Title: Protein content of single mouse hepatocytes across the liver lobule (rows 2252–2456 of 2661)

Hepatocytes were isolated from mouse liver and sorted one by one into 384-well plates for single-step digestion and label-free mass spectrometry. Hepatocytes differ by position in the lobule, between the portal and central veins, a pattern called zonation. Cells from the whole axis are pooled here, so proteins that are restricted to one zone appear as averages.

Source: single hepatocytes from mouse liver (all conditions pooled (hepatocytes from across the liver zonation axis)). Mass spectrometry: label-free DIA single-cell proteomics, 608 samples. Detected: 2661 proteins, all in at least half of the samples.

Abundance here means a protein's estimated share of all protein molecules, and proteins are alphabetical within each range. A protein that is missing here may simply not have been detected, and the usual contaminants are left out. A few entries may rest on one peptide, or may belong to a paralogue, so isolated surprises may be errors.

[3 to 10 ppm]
Gene name	Name
Aars1	Alanine--tRNA ligase, cytoplasmic
Aars2	Alanine--tRNA ligase, mitochondrial
Adck5	Uncharacterized aarF domain-containing protein kinase 5
Akap8	A-kinase anchor protein 8
Alas2	5-aminolevulinate synthase, erythroid-specific, mitochondrial
Alg8	Dolichyl pyrophosphate Glc1Man9GlcNAc2 alpha-1,3-glucosyltransferase
Amy1	Alpha-amylase 1
Ank2	Ankyrin-2
Ankfy1	Rabankyrin-5
Ap1g1	AP-1 complex subunit gamma-1
Araf	Serine/threonine-protein kinase A-Raf
Arvcf	Splicing regulator ARVCF
Asah1	Acid ceramidase
Atic	Bifunctional purine biosynthesis protein ATIC
Atp7b	Copper-transporting ATPase 2
Bckdk	Branched-chain alpha-ketoacid dehydrogenase kinase
Brcc3dc	Lys-63-specific deubiquitinase BRCC36-like
C8g	Complement component C8 gamma chain
Cab39	Calcium-binding protein 39
Cant1	Soluble calcium-activated nucleotidase 1
Cask	Peripheral plasma membrane protein CASK
Ccnb1	G2/mitotic-specific cyclin-B1
Cct7	T-complex protein 1 subunit eta
Cd47	Leukocyte surface antigen CD47
Cdh2	Cadherin-2
Cebpzos	Protein CEBPZOS
Cenpa	Histone H3-like centromeric protein A
COA4	Cytochrome c oxidase assembly factor 4 homolog, mitochondrial
Cobll1	Cordon-bleu protein-like 1
Cox11	Cytochrome c oxidase assembly protein COX11, mitochondrial
Cpsf2	Cleavage and polyadenylation specificity factor subunit 2
Ctss	Cathepsin S
Cul2	Cullin-2
Cybc1	Cytochrome b-245 chaperone 1
Cyp2b10	Cytochrome P450 2B10
D17h6s53e	Uncharacterized protein C6orf47 homolog
Daam1	Disheveled-associated activator of morphogenesis 1
Dazap1	DAZ-associated protein 1
Ddx27	Probable ATP-dependent RNA helicase DDX27
Dhx30	ATP-dependent RNA helicase DHX30
Dnajc1	DnaJ homolog subfamily C member 1
Dnajc30	DnaJ homolog subfamily C member 30, mitochondrial
Dnm2	Dynamin-2
Dnpep	Aspartyl aminopeptidase
Dsc2	Desmocollin-2
Eea1	Early endosome antigen 1
Eif2a	Eukaryotic translation initiation factor 2A
Eif5b	Eukaryotic translation initiation factor 5B
Eloc	Elongin-C
Epb41l5	Band 4.1-like protein 5
Eral1	GTPase Era, mitochondrial
Ergic2	Endoplasmic reticulum-Golgi intermediate compartment protein 2
Exosc8	Exosome complex component RRP43
F10	Coagulation factor X
Farp1	FERM, ARHGEF and pleckstrin domain-containing protein 1
Fasn	Fatty acid synthase
Fbxo6	F-box only protein 6
Fdft1	Squalene synthase
Fip1l1	Pre-mRNA 3'-end-processing factor FIP1
Flii	Protein flightless-1 homolog
Fn3k	Fructosamine-3-kinase
Ftsj3	pre-rRNA 2'-O-ribose RNA methyltransferase FTSJ3
Gaa	Lysosomal alpha-glucosidase
Gabarapl2	Gamma-aminobutyric acid receptor-associated protein-like 2
Gde1	Glycerophosphodiester phosphodiesterase 1
Get3	ATPase GET3
Gnaq	Guanine nucleotide-binding protein G(q) subunit alpha
Gpr107	Protein GPR107
Gpr180	Integral membrane protein GPR180
Gprin3	G protein-regulated inducer of neurite outgrowth 3
Grb14	Growth factor receptor-bound protein 14
Helz2	3'-5' exoribonuclease HELZ2
Hgs	Hepatocyte growth factor-regulated tyrosine kinase substrate
Hmga1	High mobility group protein HMG-I/HMG-Y
Hpn	Serine protease hepsin
Iba57	Iron-sulfur cluster assembly factor IBA57, mitochondrial
Icam1	Intercellular adhesion molecule 1
Ilf2	Interleukin enhancer-binding factor 2
Imp3	U3 small nucleolar ribonucleoprotein protein IMP3
Inf2	Inverted formin-2
Itfg1	T-cell immunomodulatory protein
Itga1	Integrin alpha-1
Itih1	Inter-alpha-trypsin inhibitor heavy chain H1
Jagn1	Protein jagunal homolog 1
Kct2	Keratinocyte-associated transmembrane protein 2
Kiaa1671	Uncharacterized protein KIAA1671
Klkb1	Plasma kallikrein
Lamb1	Laminin subunit beta-1
Lamtor2	Ragulator complex protein LAMTOR2
Lifr	Leukemia inhibitory factor receptor
Lrrfip1	Leucine-rich repeat flightless-interacting protein 1
Lrrfip2	Leucine-rich repeat flightless-interacting protein 2
Lsg1	Large subunit GTPase 1 homolog
Lyrm2	LYR motif-containing protein 2
Masp1	Mannan-binding lectin serine protease 1
Masp2	Mannan-binding lectin serine protease 2
Mboat7	Membrane-bound acylglycerophosphatidylinositol O-acyltransferase MBOAT7
Mfsd3	Major facilitator superfamily domain-containing protein 3
Micu2	Calcium uptake protein 2, mitochondrial
Mrto4	mRNA turnover protein 4 homolog
mt-Nd2	NADH-ubiquinone oxidoreductase chain 2
Mto1	5-taurinomethyluridine-[tRNA] synthase subunit MTO1, mitochondrial
Mtss1	Protein MTSS 1
Myh14	Myosin-14
Nat10	RNA cytidine acetyltransferase
Ndufaf5	Arginine-hydroxylase NDUFAF5, mitochondrial
Nhlrc3	NHL repeat-containing protein 3
Niban1	Protein Niban 1
Ninj1	Ninjurin-1
Nmi	N-myc-interactor
Nop2	28S rRNA (cytosine-C(5))-methyltransferase
Nop53	Ribosome biogenesis protein NOP53
Nsun2	RNA cytosine C(5)-methyltransferase NSUN2
Nup54	Nuclear pore complex protein Nup54
Nup58	Nucleoporin p58/p45
Nup62	Nuclear pore glycoprotein p62
Nup88	Nuclear pore complex protein Nup88
Nxf1	Nuclear RNA export factor 1
Oma1	Metalloendopeptidase OMA1, mitochondrial
Ormdl3	ORM1-like protein 3
Osbpl8	Oxysterol-binding protein-related protein 8
P2rx4	P2X purinoceptor 4
Pard3	Partitioning defective 3 homolog
Pes1	Pescadillo homolog
Phlda1	Pleckstrin homology-like domain family A member 1
Pigt	GPI-anchor transamidase component PIGT
Plekha7	Pleckstrin homology domain-containing family A member 7
Plxnb1	Plexin-B1
Poldip3	Polymerase delta-interacting protein 3
Polr2c	DNA-directed RNA polymerase II subunit RPB3
Polr2e	DNA-directed RNA polymerases I, II, and III subunit RPABC1
Polr2h	DNA-directed RNA polymerases I, II, and III subunit RPABC3
Ppm1l	Protein phosphatase 1L
Ppp4r3a	Serine/threonine-protein phosphatase 4 regulatory subunit 3A
Pptc7	Protein phosphatase PTC7 homolog
Prp4k	Serine/threonine-protein kinase PRP4 homolog
Prpf4	U4/U6 small nuclear ribonucleoprotein Prp4
Prxl2b	Prostamide/prostaglandin F synthase
Psip1	PC4 and SFRS1-interacting protein
Psma6	Proteasome subunit alpha type-6
Psmb1	Proteasome subunit beta type-1
Pusl1	tRNA pseudouridine synthase-like 1
Q9D7E4	UPF0449 protein C19orf25 homolog
Qrsl1	Glutamyl-tRNA(Gln) amidotransferase subunit A, mitochondrial
Rab12	Ras-related protein Rab-12
Rab33b	Ras-related protein Rab-33B
Rad21	Double-strand-break repair protein rad21 homolog
Rap2a	Ras-related protein Rap-2a
Rbm15	RNA-binding protein 15
Rbm3	RNA-binding protein 3
Rbm42	RNA-binding protein 42
Rcn2	Reticulocalbin-2
Retreg2	Reticulophagy regulator 2
Rnpepl1	Aminopeptidase RNPEPL1
Rp2	Protein XRP2
Rpf2	Ribosome production factor 2 homolog
Rrs1	Ribosome biogenesis regulatory protein homolog
Rtn4	Reticulon-4
Rusf1	RUS family member 1
Scfd2	Sec1 family domain-containing protein 2
Scrib	Protein scribble homolog
Sdc4	Syndecan-4
Sdr42e1	Short-chain dehydrogenase/reductase family 42E member 1
Seh1l	Nucleoporin SEH1
Selenof	Selenoprotein F
Sf1	Splicing factor 1
Ska1	SKA complex subunit 1
Slc25a46	Mitochondrial outer membrane protein SLC25A46
Slc2a1	Solute carrier family 2, facilitated glucose transporter member 1
Slc30a1	Proton-coupled zinc antiporter SLC30A1
Slc30a9	Proton-coupled zinc antiporter SLC30A9, mitochondrial
Smndc1	Survival of motor neuron-related-splicing factor 30
Snapin	SNARE-associated protein Snapin
Sorbs1	Sorbin and SH3 domain-containing protein 1
Srrm1	Serine/arginine repetitive matrix protein 1
St3gal4	CMP-N-acetylneuraminate-beta-galactosamide-alpha-2,3-sialyltransferase 4
Stard7	StAR-related lipid transfer protein 7, mitochondrial
Sugct	Succinyl-CoA:glutarate CoA-transferase
Sult2a1	Sulfotransferase 2A1
Tap1	Antigen peptide transporter 1
Tcf25	Ribosome quality control complex subunit TCF25
Thtpa	Thiamine-triphosphatase
Tjp2	Tight junction protein 2
Tkfc	Triokinase/FMN cyclase
Tmem176b	Transmembrane protein 176B
Tmem43	Transmembrane protein 43
Tomm40l	Mitochondrial import receptor subunit TOM40B
Top2b	DNA topoisomerase 2-beta
Tra2a	Transformer-2 protein homolog alpha
Tram1	Translocating chain-associated membrane protein 1
Trappc4	Trafficking protein particle complex subunit 4
Trim25	E3 ubiquitin/ISG15 ligase TRIM25
Trim69	E3 ubiquitin-protein ligase TRIM69
Ttc19	Tetratricopeptide repeat protein 19, mitochondrial
Ube4a	Ubiquitin conjugation factor E4 A
Use1	Vesicle transport protein USE1
Utp14a	U3 small nucleolar RNA-associated protein 14 homolog A
Vars2	Valine--tRNA ligase, mitochondrial
Vps35	Vacuolar protein sorting-associated protein 35
Wbp2	WW domain-binding protein 2
Wdr18	WD repeat-containing protein 18
Wdr43	WD repeat-containing protein 43
Yes1	Tyrosine-protein kinase Yes
Yipf5	Protein YIPF5
Zbtb20	Zinc finger and BTB domain-containing protein 20